Chlamydomonas reinhardtii CHLRE_02g105950v5 (Flagellar associated protein 174)

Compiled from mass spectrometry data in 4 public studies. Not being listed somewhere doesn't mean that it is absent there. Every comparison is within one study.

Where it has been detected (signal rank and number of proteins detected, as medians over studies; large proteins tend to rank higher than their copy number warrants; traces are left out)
- cultured cells — #4200 of 8300 (2 studies, 1900 to 6500)

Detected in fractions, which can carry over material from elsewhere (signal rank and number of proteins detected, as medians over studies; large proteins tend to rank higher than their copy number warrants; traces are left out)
- cultured cells, cilia — #200 of 820 (1 study)
- cilia — #300 of 1100 (1 study)